**Neurospora crassa NCU01424 (DUF636 domain-containing protein)**

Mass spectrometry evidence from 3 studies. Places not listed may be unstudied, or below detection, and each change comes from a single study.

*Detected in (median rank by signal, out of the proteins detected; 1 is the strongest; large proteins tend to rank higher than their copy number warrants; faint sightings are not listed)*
conidia	rank 160 of 3600 (1 study)
mycelium	rank 160 of 3600 (1 study)
cultured cells	rank 350 of 3200 (2 studies, 340 to 350)